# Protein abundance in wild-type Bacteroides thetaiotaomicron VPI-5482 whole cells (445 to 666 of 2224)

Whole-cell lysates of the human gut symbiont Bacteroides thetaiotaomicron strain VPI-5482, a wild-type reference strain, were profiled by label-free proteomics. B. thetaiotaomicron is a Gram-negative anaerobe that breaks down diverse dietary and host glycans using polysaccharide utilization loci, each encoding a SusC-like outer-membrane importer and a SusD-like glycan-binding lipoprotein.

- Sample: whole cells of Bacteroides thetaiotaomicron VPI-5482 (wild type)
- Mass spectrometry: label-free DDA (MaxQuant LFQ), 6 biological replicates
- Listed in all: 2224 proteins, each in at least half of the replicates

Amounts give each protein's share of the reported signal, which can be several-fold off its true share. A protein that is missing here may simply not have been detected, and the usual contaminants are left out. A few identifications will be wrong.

445. BT_1765 (Levanase (2,6-beta-D-fructofuranosidase)) — 0.041%
446. BT_4293 (AAA-ATPase_like domain-containing protein) — 0.041%
447. BT_1969 (NADP-dependent malate dehydrogenase) — 0.041%
448. BT_4378 (Protein-export membrane protein SecG) — 0.041%
449. panB (3-methyl-2-oxobutanoate hydroxymethyltransferase) — 0.041%
450. gcvT (Aminomethyltransferase) — 0.041%
451. lepA (Elongation factor 4) — 0.04%
452. BT_0585 (Flavin reductase-like, FMN-binding) — 0.04%
453. BT_4304 (Glycoside transferase family 4) — 0.04%
454. BT_1895 (DUF4430 domain-containing protein) — 0.04%
455. BT_3811 (Putative endothelin-converting enzyme) — 0.04%
456. mutS2 (Endonuclease MutS2 (EC 3.1.-.-)) — 0.039%
457. nuoC (NADH-quinone oxidoreductase subunit C/D) — 0.039%
458. BT_1403 (1-deoxy-D-xylulose-5-phosphate synthase (EC 2.2.1.7)) — 0.039%
459. BT_4327 (DUF4836 family protein) — 0.039%
460. BT_2263 (Putative lipoprotein) — 0.039%
461. rsmH (Ribosomal RNA small subunit methyltransferase H) — 0.039%
462. BT_3338 (AcrB/AcrD family multidrug resistance protein) — 0.039%
463. BT_1904 (Transcriptional regulator, AraC-type) — 0.039%
464. BT_2836 (2-oxoglutarate synthase subunit korA) — 0.039%
465. ftsA (Cell division protein FtsA) — 0.039%
466. def (Peptide deformylase) — 0.039%
467. BT_3649 (Putative modulator of DNA gyrase) — 0.039%
468. BT_3964 (Putative secretory protein) — 0.039%
469. BT_0372 (Aldose 1-epimerase (EC 5.1.3.3)) — 0.039%
470. BT_0225 (OMP_b-brl domain-containing protein) — 0.039%
471. BT_4205 (Acyl-[acyl-carrier-protein]--UDP-N-acetylglucosamine O-acyltransferase) — 0.039%
472. BT_4699 (Putative hydrolase, haloacid dehalogenase-like hydrolase) — 0.039%
473. BT_2259 (Putative lipoprotein) — 0.038%
474. BT_4331 (Putative methyltransferase) — 0.038%
475. floA (Flotillin-like protein FloA) — 0.038%
476. BT_4386 (Hypoxanthine phosphoribosyltransferase (EC 2.4.2.8)) — 0.038%
477. BT_1298 (V-type ATP synthase subunit B) — 0.038%
478. BT_1204 (Carboxypeptidase-like regulatory domain-containing protein) — 0.038%
479. BT_1210 (Cytochrome D ubiquinol oxidase subunit I) — 0.038%
480. BT_3392 (Nitroreductase) — 0.038%
481. BT_3810 (Putative endothelin-converting enzyme) — 0.038%
482. BT_0550 (Putative glycerophosphodiester phosphodiesterase) — 0.038%
483. BT_2403 (Aspartokinase/homoserine dehydrogenase) — 0.037%
484. hisS (Histidine--tRNA ligase) — 0.037%
485. BT_3339 (AcrA/AcrE family multidrug resistance protein) — 0.037%
486. rnr (Ribonuclease R (RNase R) (EC 3.1.13.1)) — 0.037%
487. BT_1812 (Putative chaperone DnAJ) — 0.037%
488. fabH2 (Beta-ketoacyl-[acyl-carrier-protein] synthase III 2) — 0.037%
489. BT_2016 (dTDP-glucose 4,6-dehydratase (EC 4.2.1.46)) — 0.037%
490. BT_0489 (Putative gluconate aldolase) — 0.037%
491. BT_4536 (DUF5655 domain-containing protein) — 0.037%
492. BT_1576 (Putative Pirin family protein) — 0.037%
493. BT_1073 (DUF4136 domain-containing protein) — 0.036%
494. BT_2837 (2-oxoglutarate synthase subunit korB) — 0.036%
495. BT_1356 (Putative capsule polysaccharide export protein) — 0.036%
496. nqrE (Na(+)-translocating NADH-quinone reductase subunit E) — 0.036%
497. BT_0679 (Cation efflux system protein czcB) — 0.036%
498. pyrB (Aspartate carbamoyltransferase catalytic subunit) — 0.036%
499. BT_1535 (ABC transporter ATP-binding protein) — 0.036%
500. BT_1583 (Thioredoxin domain-containing protein) — 0.036%
501. BT_3737 (YtxH domain-containing protein) — 0.035%
502. BT_3341 (Big_5 domain-containing protein) — 0.035%
503. BT_1325 (glutamine--tRNA ligase (EC 6.1.1.18)) — 0.035%
504. BT_1207 (Glycerate dehydrogenase (NADH-dependent)) — 0.035%
505. BT_2945 (UDP-N-acetyl-D-mannosamine dehydrogenase) — 0.035%
506. BT_0904 (Protein BatD) — 0.035%
507. BT_3226 (Uroporphyrinogen-III synthase HemD, putative) — 0.035%
508. BT_1560 (nicotinate-nucleotide diphosphorylase (carboxylating) (EC 2.4.2.19) (Quinolinate phosphoribosyltransferase [decarboxylating])) — 0.035%
509. BT_4204 (PRiA4b ORF-3-like protein) — 0.034%
510. BT_4468 (Arsenate reductase family protein) — 0.034%
511. BT_0730 (Putative mRNA-binding protein) — 0.034%
512. BT_0416 (Possible sulfotransferase) — 0.034%
513. mutL (DNA mismatch repair protein MutL) — 0.034%
514. folD (Bifunctional protein FolD) — 0.034%
515. BT_3519 (SusC homolog) — 0.034%
516. BT_2008 (YicC-like family protein) — 0.034%
517. BT_0908 (Putative conserved membrane exported protein) — 0.034%
518. BT_1328 (DUF3078 domain-containing protein) — 0.034%
519. BT_4382 (DUF4831 family protein) — 0.034%
520. BT_0909 (von Willebrand factor-like, type A) — 0.034%
521. BT_0572 (Acetohydroxyacid synthase small subunit Related) — 0.034%
522. ftsY (Signal recognition particle receptor FtsY (SRP receptor)) — 0.034%
523. BT_1337 (Putative aminopeptidase C) — 0.034%
524. BT_1317 (Riboflavin synthase alpha chain) — 0.034%
525. BT_0602 (UDP-N-acetyl-D-mannosaminuronic acid dehydrogenase) — 0.033%
526. BT_0335 (Putative ATPase) — 0.033%
527. BT_1440 (SusC homolog) — 0.033%
528. BT_3736 (YtxH domain-containing protein) — 0.033%
529. BT_1536 (ABC transporter permease) — 0.033%
530. leuB (3-isopropylmalate dehydrogenase) — 0.033%
531. BT_1226 (Putative long-chain-fatty-acid--CoA ligase) — 0.033%
532. BT_0938 (HNH_5 domain-containing protein) — 0.033%
533. BT_1007 (Putative lipoprotein) — 0.033%
534. BT_0488 (2-dehydro-3-deoxygluconokinase) — 0.033%
535. BT_4367 (Putative outer membrane protein) — 0.032%
536. BT_2817 (Putative TonB-dependent receptor) — 0.032%
537. BT_0906 (VWFA domain-containing protein) — 0.032%
538. BT_3744 (OMP_b-brl_2 domain-containing protein) — 0.032%
539. BT_2006 (DUF4290 domain-containing protein) — 0.032%
540. BT_3559 (Endonuclease/exonuclease/phosphatase family) — 0.032%
541. purD (Phosphoribosylamine--glycine ligase (EC 6.3.4.13) (GARS) (Glycinamide ribonucleotide synthetase) (Phosphoribosylglycinamide synthetase)) — 0.032%
542. BT_1689 (Oxaloacetate decarboxylase beta chain) — 0.032%
543. BT_1033 (1,4-beta-mannosyl-N-acetylglucosamine phosphorylase) — 0.032%
544. pdxA (4-hydroxythreonine-4-phosphate dehydrogenase) — 0.032%
545. BT_1242 (ABC transporter ATP-binding protein) — 0.032%
546. BT_1311 (RNA polymerase sigma factor rpoD (Sigma-A)) — 0.032%
547. pfkA1 (ATP-dependent 6-phosphofructokinase 1) — 0.031%
548. BT_2420 (histidine kinase (EC 2.7.13.3)) — 0.031%
549. BT_0313 (Flavodoxin) — 0.031%
550. BT_4738 (Formate acetyltransferase (EC 2.3.1.54) (Pyruvate formate-lyase)) — 0.031%
551. BT_2924 (Acetyl-CoA synthetase) — 0.031%
552. BT_3568 (SusD homolog) — 0.031%
553. araA (L-arabinose isomerase) — 0.03%
554. uxaC (Uronate isomerase) — 0.03%
555. BT_3319 (Signal peptidase I (EC 3.4.21.89)) — 0.03%
556. menB (1,4-dihydroxy-2-naphthoyl-CoA synthase (DHNA-CoA synthase) (EC 4.1.3.36)) — 0.03%
557. topA (DNA topoisomerase 1 (EC 5.6.2.1) (DNA topoisomerase I)) — 0.03%
558. BT_0150 (Putative ferric aerobactin receptor) — 0.03%
559. BT_4193 (Dipeptidyl peptidase IV) — 0.03%
560. dnaJ (Chaperone protein DnaJ) — 0.03%
561. BT_1530 (Putative outer membrane protein OprM) — 0.03%
562. BT_3327 (ATP-dependent DNA helicase recG) — 0.03%
563. BT_1782 (Putative phosphoesterase) — 0.03%
564. BT_3355 (Putative auxin-regulated protein) — 0.03%
565. BT_3919 (Putative biopolymer transport protein) — 0.03%
566. BT_2085 (Putative succinyl-diaminopimelate desuccinylase) — 0.029%
567. BT_1974 (Metallopeptidase family M24, putative Xaa-Pro dipeptidase) — 0.029%
568. BT_4306 (DUF4270 domain-containing protein) — 0.029%
569. BT_3727 (DUF6242 domain-containing protein) — 0.029%
570. BT_2628 (Two-component system sensor histidine kinase/response regulator, hybrid (One-component system)) — 0.029%
571. BT_1492 (Tyrosine phenol-lyase) — 0.029%
572. BT_0770 (YhcH/YjgK/YiaL family protein) — 0.029%
573. BT_0311 (Dihydrolipoamide acetyltransferase component of pyruvate dehydrogenase complex (EC 2.3.1.-)) — 0.029%
574. BT_1350 (CDP-glucose 4,6-dehydratase) — 0.029%
575. ftsH (ATP-dependent zinc metalloprotease FtsH (EC 3.4.24.-)) — 0.029%
576. BT_3895 (Iron-sulfur cluster carrier protein) — 0.029%
577. BT_2261 (Lipid-binding hydrolase) — 0.029%
578. cysC (Adenylyl-sulfate kinase) — 0.028%
579. BT_1428 (ABM domain-containing protein) — 0.028%
580. ychF (Ribosome-binding ATPase YchF) — 0.028%
581. BT_2434 (Pyridine nucleotide-disulphide oxidoreductase) — 0.028%
582. BT_2564 (AhpC/TSA family protein) — 0.028%
583. BT_2144 (Putative oxidoreductase) — 0.028%
584. BT_3925 (Nucleoside diphosphate kinase) — 0.028%
585. BT_2947 (Glycoside transferase family 2) — 0.028%
586. BT_0905 (Tetratricopeptide repeat protein) — 0.028%
587. BT_1144 (DUF3298 domain-containing protein) — 0.028%
588. gcvP (Glycine dehydrogenase (decarboxylating)) — 0.028%
589. BT_0312 (2-oxoisovalerate dehydrogenase beta subunit) — 0.028%
590. BT_2071 (Isocitrate dehydrogenase) — 0.028%
591. der (GTPase Der) — 0.028%
592. BT_3306 (Putative sugar isomerase) — 0.028%
593. rnfG (Ion-translocating oxidoreductase complex subunit G (EC 7.-.-.-) (Rnf electron transport complex subunit G)) — 0.028%
594. BT_3769 (DUF4890 domain-containing protein) — 0.028%
595. BT_2278 (Lipoprotein, putative) — 0.028%
596. BT_4494 (N-acetyltransferase domain-containing protein) — 0.028%
597. BT_2146 (4-alpha-glucanotransferase (EC 2.4.1.25) (Amylomaltase) (Disproportionating enzyme)) — 0.028%
598. cysN (Sulfate adenylyltransferase subunit 1) — 0.028%
599. murE (UDP-N-acetylmuramoyl-L-alanyl-D-glutamate--2,6-diaminopimelate ligase) — 0.028%
600. gpmA1 (2,3-bisphosphoglycerate-dependent phosphoglycerate mutase 1) — 0.028%
601. BT_1185 (OmpA-related protein) — 0.027%
602. BT_4321 (3-deoxy-8-phosphooctulonate synthase (EC 2.5.1.55)) — 0.027%
603. BT_0735 (Aspartate decarboxylase AsdA) — 0.027%
604. BT_0518 (Bifunctional purine biosynthesis protein, putative 5-aminoimidazole-4-carboxamide ribonucleotide(AICAR) transformylase/IMP cyclohydrolase) — 0.027%
605. BT_0535 (Iron-containing alcohol dehydrogenase) — 0.027%
606. BT_1100 (Alpha-glucan phosphorylase) — 0.027%
607. BT_0836 (endopeptidase La (EC 3.4.21.53)) — 0.027%
608. BT_0981 (Two-component system sensor histidine kinase/response regulator, hybrid (One component system)) — 0.027%
609. BT_3755 (Acetyl-coenzyme A synthetase) — 0.027%
610. BT_0923 (Putative periplasmic protein) — 0.027%
611. BT_0871 (Diacylglycerol kinase-like, catalytic region) — 0.027%
612. BT_0848 (Flagellar protein FlbD) — 0.027%
613. BT_3335 (Carb-bd_dom_fam9 domain-containing protein) — 0.027%
614. lpxD (UDP-3-O-acylglucosamine N-acyltransferase) — 0.027%
615. BT_0784 (Putative RNA-binding protein) — 0.027%
616. BT_3987 (Endo-beta-N-acetylglucosaminidase F1) — 0.026%
617. BT_2365 (SusD homolog) — 0.026%
618. BT_3912 (Chromosome partition protein Smc) — 0.026%
619. BT_3472 (Putative hydrogenase) — 0.026%
620. hisF (Imidazole glycerol phosphate synthase subunit HisF) — 0.026%
621. BT_2463 (RNA polymerase ECF-type sigma factor) — 0.026%
622. xylA (Xylose isomerase) — 0.026%
623. aroQ (3-dehydroquinate dehydratase (3-dehydroquinase) (EC 4.2.1.10) (Type II DHQase)) — 0.026%
624. BT_3937 (TPR domain-containing protein) — 0.026%
625. BT_2093 (Putative cytidylate kinase) — 0.026%
626. BT_2626 (SusC homolog) — 0.025%
627. BT_3725 (Putative outer membrane protein) — 0.025%
628. BT_1091 (Cation-transporting ATPase pacS) — 0.025%
629. BT_0903 (BatE, TRP domain containing protein) — 0.025%
630. uxuA (Mannonate dehydratase) — 0.025%
631. BT_0430 (Indolepyruvate oxidoreductase subunit IorA (IOR) (EC 1.2.7.8) (Indolepyruvate ferredoxin oxidoreductase subunit alpha)) — 0.025%
632. BT_3408 (SufBD_N domain-containing protein) — 0.025%
633. BT_2328 (DUF3800 domain-containing protein) — 0.025%
634. era (GTPase Era) — 0.025%
635. BT_0816 (DoxX-like protein) — 0.025%
636. BT_1739 (Excinuclease ABC subunit A) — 0.025%
637. cysD (Sulfate adenylyltransferase subunit 2) — 0.025%
638. hflX (GTPase HflX (GTP-binding protein HflX)) — 0.025%
639. BT_0601 (UDP-N-acetylglucosamine 2-epimerase) — 0.025%
640. BT_0695 (ABC transporter, permease protein) — 0.025%
641. BT_2257 (Lipoprotein, putative) — 0.025%
642. BT_3904 (Putative multidrug resistance protein) — 0.025%
643. BT_1879 (Protease IV) — 0.025%
644. BT_2017 (Glucose-1-phosphate thymidylyltransferase (EC 2.7.7.24)) — 0.025%
645. BT_1309 (DUF3568 family protein) — 0.025%
646. BT_2212 (Magnesium chelatase, subunit I, putative ATPase) — 0.024%
647. BT_3337 (Outer membrane protein oprM, multidrug resistance protein) — 0.024%
648. surE (5'-nucleotidase SurE) — 0.024%
649. BT_0925 (ABC transporter, ATP-binding protein) — 0.024%
650. BT_3361a (DUF4254 domain-containing protein) — 0.024%
651. BT_4453 (6-carboxy-5,6,7,8-tetrahydropterin synthase (EC 4.-.-.-)) — 0.024%
652. panD (Aspartate 1-decarboxylase) — 0.024%
653. BT_4048 (DUF1573 domain-containing protein) — 0.024%
654. BT_1642 (AAA-ATPase_like domain-containing protein) — 0.024%
655. BT_1493 (N-acetyltransferase domain-containing protein) — 0.024%
656. BT_0888 (AMP nucleosidase) — 0.024%
657. argF' (N-succinylornithine carbamoyltransferase) — 0.024%
658. BT_1359 (Tetratricopeptide repeat family protein) — 0.024%
659. dut (Deoxyuridine 5'-triphosphate nucleotidohydrolase) — 0.024%
660. BT_4220 (Flotillin-like protein) — 0.024%
661. BT_3951 (Transcriptional regulator) — 0.024%, seen in 4 of 6
662. BT_2551 (Phosphate butyryltransferase) — 0.024%
663. BT_3129 (Putative flagellar motor protein MotB) — 0.024%
664. BT_3336 (UDP-N-acetylglucosamine acetyltransferase) — 0.024%
665. BT_4320 (Putative zinc protease) — 0.024%
666. BT_1383 (Oxidoreductase, aldo/keto reductase) — 0.024%